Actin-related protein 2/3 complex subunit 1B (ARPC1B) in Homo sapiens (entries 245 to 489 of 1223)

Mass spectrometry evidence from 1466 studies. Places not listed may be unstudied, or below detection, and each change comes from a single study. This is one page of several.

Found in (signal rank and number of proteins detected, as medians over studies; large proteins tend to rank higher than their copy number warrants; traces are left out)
LP-1 cells; #680 of 8100 (1 study)
Caki-2 cells; #350 of 2100 (2 studies, 320 to 370)
MOLM-13 cells; #530 of 4800 (4 studies, 230 to 1500)
SK-HEP-1 cells; #460 of 3600 (1 study)
HT-29 cells; #640 of 7100 (6 studies, 380 to 2600)
SET-2 cells; #580 of 5900 (1 study)
menstrual blood-derived mesenchymal stem cells; #270 of 1300 (1 study)
coronary artery smooth muscle cells; #460 of 3600 (2 studies, 450 to 470)
vertebra; #580 of 5700 (1 study)
P12-ICHIKAWA cells; #440 of 3300 (1 study)
RT-112 cells; #390 of 2600 (2 studies, 260 to 520)
lung adenocarcinoma cells; #580 of 5600 (3 studies, 580 to 610)
BLM cells; #690 of 7700 (1 study)
abdominal aorta; #190 of 600 (1 study)
rectal cancer; #500 of 4000 (1 study)
drain fluid; #300 of 1500 (1 study)
tumor-associated macrophages; #540 of 4700 (2 studies, 160 to 910)
thrombus; #330 of 1800 (2 studies, 300 to 360)
WM-266-4 cells; #390 of 2500 (1 study)
dental plaque (microbial community with Homo sapiens); #390 of 2500 (1 study)
tear fluid; #410 of 2700 (6 studies, 180 to 780)
organotypic epidermis; #650 of 6700 (1 study)
MD55A3 cells; #700 of 7700 (1 study)
ES-2 cells; #560 of 4800 (1 study)
LS180 cells; #840 of 11000 (1 study)
OKF6/TERT1 cells; #520 of 4100 (1 study)
blood platelets; #410 of 2600 (4 studies, 100 to 860)
1321N1 cells; #840 of 11000 (1 study)
RD cells; #710 of 7700 (2 studies, 490 to 940)
Capan-2 cells; #400 of 2400 (3 studies, 340 to 400)
skeletal muscle myotubes; #480 of 3400 (2 studies, 430 to 520)
A549 cells (Homo sapiens with Influenza A virus); #690 of 7100 (4 studies, 550 to 2600)
HMy2.C1R cells; #720 of 7700 (1 study)
SEM cells; #740 of 8100 (1 study)
U251 cells; #600 of 5400 (3 studies, 500 to 1900)
MRC-5 cells; #490 of 3500 (3 studies, 450 to 860)
iPSC-derived endothelial cells; #680 of 6700 (1 study)
intestinal organoid monolayers (Homo sapiens with microbial community); #660 of 6300 (1 study)
infrarenal aorta; #400 of 2300 (1 study)
colorectal tumor; #530 of 4000 (5 studies, 240 to 1700)
SNU-387 cells; #670 of 6300 (2 studies, 600 to 730)
trophectoderm-like cells; #780 of 8600 (1 study)
triple-negative breast cancer cells; #400 of 2300 (1 study)
blastocyst; #640 of 5800 (1 study)
myoblasts; #440 of 2700 (2 studies, 360 to 510)
fibroblastic foci; #380 of 2000 (2 studies, 280 to 480)
H226 cells; #480 of 3100 (1 study)
OCI-Ly1 cells; #760 of 7900 (1 study)
nasal secretions; #320 of 1400 (1 study)
lung tumor; #590 of 4700 (5 studies, 220 to 1300)
DLD-1 cells; #530 of 3800 (9 studies, middle half 460 to 600)
acute myeloid leukemia cells; #560 of 4300 (1 study)
SK-N-SH cells; #490 of 3300 (1 study)
surgical drain fluid; #350 of 1700 (1 study)
ovarian carcinoma; #580 of 4400 (1 study)
hCMEC/D3 cells; #650 of 5500 (2 studies, 590 to 700)
pancreatic stellate cells; #450 of 2600 (2 studies, 96 to 800)
carotid atherosclerotic plaque; #480 of 3000 (2 studies, 450 to 520)
Ramos cells; #590 of 4500 (5 studies, 260 to 2800)
Calu-3 cells (Homo sapiens with Severe acute respiratory syndrome coronavirus 2); #760 of 7400 (4 studies, 680 to 1200)
DKFZ-BT66 cells; #670 of 5700 (1 study)
MDA-MB-468 cells; #660 of 5600 (5 studies, 550 to 2500)
aortic valve; #550 of 3800 (1 study)
midbrain organoids; #710 of 6300 (1 study)
lung; #490 of 3100 (11 studies, middle half 320 to 590)
podocytes; #440 of 2400 (1 study)
bone marrow stromal cells; #480 of 2800 (2 studies, 270 to 690)
mesenchymal stem cells; #630 of 4800 (4 studies, 230 to 1200)
HK-2 cells (Homo sapiens with Severe acute respiratory syndrome coronavirus 2); #600 of 4300 (1 study)
Burkitt lymphoma tumor; #630 of 4900 (1 study)
ARPE-19 cells; #740 of 6600 (2 studies, 520 to 960)
HFF-1 cells (Homo sapiens with Human betaherpesvirus 5); #650 of 5100 (1 study)
HT-1080 cells; #740 of 6600 (4 studies, 460 to 1200)
ascending colon; #430 of 2300 (1 study)
OVSAHO cells; #640 of 5000 (1 study)
Patu-T cells; #480 of 2800 (1 study)
bladder cancer cell lines; #640 of 4900 (1 study)
breast tumor; #520 of 3200 (9 studies, middle half 470 to 770)
CaOV3 cells; #660 of 5000 (1 study)
NIH:OVCAR-3 cells; #650 of 4900 (1 study)
KMS-34 cells; #640 of 4700 (1 study)
iPSC-derived astrocytes; #770 of 6800 (4 studies, 640 to 2700)
SW48 cells; #540 of 3400 (1 study)
testicular peritubular cells; #480 of 2600 (2 studies, 450 to 500)
MNT-1 cells; #710 of 5800 (2 studies, 670 to 760)
T-ALL cells; #650 of 4800 (2 studies, 630 to 670)
Merkel cell carcinoma xenograft tumor (Homo sapiens with Mus musculus); #970 of 11000 (1 study)
BT-20 cells; #730 of 6000 (2 studies, 680 to 780)
H1299 cells; #810 of 7300 (3 studies, 570 to 1300)
breast; #620 of 4200 (4 studies, 430 to 2700)
ERα-CALUX cells; #650 of 4700 (1 study)
AGS cells; #690 of 5300 (3 studies, 540 to 720)
SCC13 cells; #630 of 4400 (1 study)
cartilage chondrocytes; #530 of 3100 (1 study)
lymphoblastoid cells; #580 of 3600 (2 studies, 330 to 820)
osteosarcoma cells; #810 of 7100 (1 study)
trophoblast stem cells; #690 of 5200 (2 studies, 380 to 1000)
EGI-1 cells; #730 of 5800 (1 study)
HCC1937 cells; #610 of 4100 (1 study)
VM-Cub-1 cells; #470 of 2400 (1 study)
BJ fibroblasts; #480 of 2500 (1 study)
bile; #440 of 2000 (2 studies, 410 to 460)
KG-1a cells; #750 of 6000 (1 study)
upper respiratory tract swabs (Homo sapiens with Severe acute respiratory syndrome coronavirus 2); #340 of 1200 (1 study)
lymph; #160 of 250 (1 study)
astrocytes; #610 of 4000 (3 studies, 490 to 930)
SK-MEL-239 cells; #670 of 4700 (1 study)
MCF10A cells; #660 of 4500 (10 studies, middle half 460 to 1100)
OVCAR-3 cells; #840 of 7300 (3 studies, 780 to 1000)
SW620 cells; #690 of 5000 (6 studies, 540 to 960)
WPMY-1 cells; #540 of 3100 (1 study)
Hs 766T cells; #480 of 2400 (2 studies, 430 to 520)
RPE1 cells; #540 of 3000 (5 studies, 400 to 830)
N/TERT-1 keratinocytes; #810 of 6900 (1 study)
metastatic tumor; #450 of 2100 (1 study)
sputum; #370 of 1400 (4 studies, 110 to 520)
vertebral bone marrow; #270 of 760 (1 study)
HFFF2 cells (Homo sapiens with Human betaherpesvirus 5); #820 of 6800 (1 study)
melanoma tumor; #520 of 2700 (1 study)
KM12L4a cells; #740 of 5600 (1 study)
T24 cells; #650 of 4400 (4 studies, 450 to 740)
astrocytes (Homo sapiens with Severe acute respiratory syndrome coronavirus 2); #750 of 5600 (1 study)
jejunal enterocytes; #790 of 6200 (1 study)
oocytes; #440 of 1900 (1 study)
C1R cells; #480 of 2200 (1 study)
RKO cells; #730 of 5200 (9 studies, middle half 660 to 1400)
HK-2 cells; #690 of 4600 (2 studies, 520 to 870)
thoracic aorta; #840 of 6800 (1 study)
MIA PaCa-2 cells; #720 of 5000 (12 studies, middle half 470 to 910)
JHOC-5 cells; #850 of 6900 (2 studies, 770 to 920)
A549 cells; #810 of 6200 (31 studies, middle half 610 to 1200)
NCI-H838 cells; #580 of 3100 (1 study)
H1792 cells; #550 of 2900 (1 study)
paraganglioma; #610 of 3500 (1 study)
HPAC cells; #510 of 2400 (3 studies, 390 to 930)
saliva; #290 of 780 (8 studies, middle half 250 to 360)
MDA-MB-415 cells; #660 of 4000 (1 study)
Caco-2 cells; #720 of 4900 (6 studies, 450 to 2900)
mammary epithelial and breast cancer cell lines; #680 of 4300 (1 study)
pelvis bone marrow; #770 of 5500 (1 study)
NALM-6 cells; #940 of 8100 (1 study)
HFFF-TERT fibroblasts; #870 of 6900 (2 studies, 840 to 890)
low-grade serous ovarian carcinoma cell lines; #770 of 5500 (1 study)
IGROV1 cells; #750 of 5200 (1 study)
bone marrow plasma cells; #740 of 4900 (2 studies, 660 to 810)
SF188 cells; #550 of 2800 (1 study)
2102Ep cells; #590 of 3200 (1 study)
NCI-H23 cells; #770 of 5400 (2 studies, 700 to 850)
BEAS-2B cells; #530 of 2500 (3 studies, 420 to 1700)
Calu-3 cells; #910 of 7400 (2 studies, 760 to 1100)
tumor; #830 of 6200 (1 study)
143B cells; #710 of 4500 (1 study)
valve interstitial cells; #920 of 7600 (1 study)
PC-3 and PC-3M cells; #540 of 2600 (1 study)
HFFF-TERT fibroblasts (Homo sapiens with Vaccinia virus); #880 of 6900 (2 studies, 840 to 920)
A1847 cells; #710 of 4400 (1 study)
naive pluripotent stem cells; #700 of 4300 (1 study)
bronchoalveolar lavage fluid; #460 of 1800 (5 studies, 320 to 570)
HFE145 cells; #520 of 2400 (1 study)
MDA-MB-231 cells; #690 of 4100 (40 studies, middle half 450 to 900)
C3A cells; #630 of 3400 (1 study)
H1975 cells; #590 of 3000 (1 study)
cervical squamous cell carcinoma cells; #860 of 6300 (1 study)
NCH82 cells; #550 of 2600 (1 study)
cardiac fibroblasts; #610 of 3200 (2 studies, 380 to 850)
honeycomb cyst airway; #650 of 3500 (1 study)
epidermal keratinocytes; #590 of 2900 (3 studies, 410 to 2000)
pancreas; #800 of 5400 (4 studies, 480 to 980)
hTERT RPE-1 cells; #920 of 7100 (3 studies, 320 to 1400)
fibroblasts (Homo sapiens with Human betaherpesvirus 5); #910 of 6900 (1 study)
ovarian clear cell carcinoma cells; #860 of 6100 (1 study)
wound fluid; #300 of 750 (1 study)
KM12C cells; #900 of 6800 (1 study)
pancreatic stroma; #490 of 2000 (1 study)
EA.hy926 cells; #980 of 7900 (2 studies, 910 to 1100)
A549 cells (Homo sapiens with Human adenovirus C serotype 5); #830 of 5600 (1 study)
cytotrophoblast progenitor cells; #600 of 2900 (1 study)
liver spheroids; #850 of 5900 (1 study)
glomeruli; #690 of 3800 (2 studies, 480 to 900)
U2OS cells; #810 of 5200 (18 studies, middle half 620 to 1100)
LNCaP AI cells; #920 of 6700 (1 study)
THP-1 macrophages (Homo sapiens with Vaccinia virus); #950 of 7200 (1 study)
skin organoid epidermis; #940 of 7100 (1 study)
CuFi-5 cells; #680 of 3700 (1 study)
tear fluid and conjunctival cells; #370 of 1100 (1 study)
Huh7 cells (Homo sapiens with SARS coronavirus); #910 of 6500 (1 study)
SUP-T1 cells; #590 of 2700 (2 studies, 450 to 720)
OE19 cells; #650 of 3200 (1 study)
RPMI-8226 cells; #800 of 4900 (3 studies, 770 to 1200)
astrocytes (Homo sapiens with Human immunodeficiency virus 1 with Severe acute respiratory syndrome coronavirus 2); #850 of 5600 (1 study)
AC16 cells; #920 of 6500 (2 studies, 810 to 1000)
gastric cancer cell lines; #990 of 7500 (1 study)
UM-UC-3 cells; #740 of 4100 (2 studies, 710 to 770)
intervertebral disc; #430 of 1400 (1 study)
TEX cells; #950 of 6800 (1 study)
induced hepatocytes; #880 of 5900 (1 study)
MCF7 cells; #770 of 4400 (34 studies, middle half 590 to 1200)
A549 cells (Homo sapiens with Influenza B virus); #840 of 5300 (1 study)
thyroid gland; #730 of 4000 (3 studies, 490 to 860)
PSN1 cells; #1100 of 8900 (1 study)
MRC-5 cells (Homo sapiens with Simian adenovirus Y25 with Severe acute respiratory syndrome coronavirus 2); #890 of 5900 (1 study)
SU.86.86 cells; #1000 of 7900 (1 study)
Ishikawa cells; #850 of 5400 (2 studies, 500 to 1200)
CHME3 cells; #710 of 3800 (1 study)
granulosa cells; #740 of 4000 (4 studies, 340 to 990)
lung alveoli; #480 of 1700 (1 study)
BT-549 cells; #900 of 5900 (4 studies, 740 to 1600)
lymph node; #530 of 2000 (1 study)
oral squamous cell carcinoma tissue; #480 of 1700 (1 study)
PL45 cells; #590 of 2500 (1 study)
LN-229 cells; #640 of 2900 (1 study)
breast cell lines; #580 of 2300 (1 study)
glomerulus; #510 of 1800 (4 studies, 420 to 1400)
SNU-C5 cells (Homo sapiens with Escherichia coli); #1100 of 9100 (1 study)
epidermis; #510 of 1900 (3 studies, 430 to 1300)
KM12 cells; #880 of 5500 (2 studies, 730 to 1000)
H1944 cells; #620 of 2700 (1 study)
HSMM-C3 cells; #770 of 4100 (1 study)
HPB-ALL cells; #680 of 3200 (1 study)
differentiated SH-SY5Y cells; #440 of 1300 (1 study)
gingival fibroblasts (Homo sapiens with Human alphaherpesvirus 1); #870 of 5200 (1 study)
SW1463 cells; #1100 of 8600 (1 study)
exocrine pancreas parenchyma; #600 of 2500 (1 study)
hepatocyte spheroids; #680 of 3100 (2 studies, 560 to 810)
MCF7-TR cells; #440 of 1300 (1 study)
Huh7 cells; #1000 of 6900 (13 studies, middle half 970 to 1100)
K562 cells; #940 of 5900 (23 studies, middle half 750 to 1400)
KM12SM cells; #1000 of 6700 (1 study)
SK-OV-3 cells; #810 of 4400 (4 studies, 570 to 890)
epithelium overlying fibroblastic foci; #620 of 2500 (1 study)
ileal surface epithelium; #400 of 1100 (1 study)
patient-derived tumoroids; #1000 of 6600 (1 study)
luminal progenitor cells; #950 of 5800 (1 study)
SiHa cells (Homo sapiens with Human papillomavirus type 16); #780 of 3900 (1 study)
C-28/I2 cells; #770 of 3800 (1 study)
pleura; #930 of 5500 (1 study)
Caco-2 cells (Homo sapiens with Severe acute respiratory syndrome coronavirus 2); #890 of 5100 (4 studies, 690 to 1400)
endometrial stromal cells; #440 of 1300 (1 study)
DAOY cells; #970 of 5900 (2 studies, 580 to 1400)
HSC-6 cells; #720 of 3200 (1 study)
transplanted colon organoids; #870 of 4700 (1 study)
kidney stone; #250 of 400 (1 study)
fibroblasts (Homo sapiens with human cytomegalovirus); #1000 of 6600 (1 study)
skull; #820 of 4200 (2 studies, 670 to 980)
SNU-C5 cells; #1100 of 8000 (1 study)